## TG 14:1_32:1

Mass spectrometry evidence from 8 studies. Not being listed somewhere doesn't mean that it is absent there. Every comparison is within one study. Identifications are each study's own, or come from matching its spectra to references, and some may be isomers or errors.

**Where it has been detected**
• blood plasma (Homo sapiens)  3 studies
• blood serum (Homo sapiens)  1 study
• umbilical cord blood plasma (Homo sapiens)  1 study
• MCF-7 cells (Homo sapiens)  1 study
• T-47D cells (Homo sapiens)  1 study
• A549 cells (Homo sapiens)  1 study

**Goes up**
• TLR4 ligand (48 h) vs no ligand, both preloaded with acetylated LDL [bone marrow-derived macrophages from male C57BL/6J mice]: quantified only in TLR4 + AcLDL (n=4)
• TLR7 ligand (48 h) vs no ligand, both preloaded with acetylated LDL [bone marrow-derived macrophages from male C57BL/6J mice]: quantified only in TLR7 + AcLDL (n=4)
• TLR9 ligand (24 h) vs untreated [bone marrow-derived macrophages differentiated in culture from C57BL/6J mice]: quantified only in TLR9 24 h (n=4)

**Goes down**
• giredestrant (1 nM, 7 days) vs DMSO [human T-47D breast cancer cells]: 1.6-fold (n=4)
• palbociclib (200 nM, 7 days) vs DMSO [human T-47D breast cancer cells]: 1.6-fold (n=4)
• giredestrant plus palbociclib (7 days) vs DMSO [human T-47D breast cancer cells]: 2.9-fold (n=4)